== txndc5 (Thioredoxin domain-containing protein 5), Danio rerio [F1R184] ==

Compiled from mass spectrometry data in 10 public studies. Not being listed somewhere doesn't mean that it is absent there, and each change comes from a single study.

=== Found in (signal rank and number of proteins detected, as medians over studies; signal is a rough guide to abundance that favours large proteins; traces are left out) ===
• larval trunk  no. 600 of 5700 (1 study)
• embryo  no. 420 of 2700 (2 studies, 250 to 600)
• PAC2 cells  no. 660 of 6400 (1 study)
• endothelial cells  no. 390 of 2000 (1 study)
• eye  no. 730 of 2700 (1 study)
• atrium  no. 1100 of 5300 (1 study)
• ventricle  no. 1300 of 5000 (1 study)
• larva  no. 680 of 1300 (1 study)
• sperm  no. 1300 of 4700 (1 study)
• liver  no. 1400 of 5200 (1 study)

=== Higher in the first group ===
• day 28 (late stationary phase) vs day 4 (early exponential phase), in zebrafish PAC2 embryonic cell line cultured cells: 2.1-fold (n=3)
• day 18 (early stationary phase) vs day 7 (mid-exponential phase), in zebrafish PAC2 embryonic cell line cultured cells: 1.8-fold (n=3)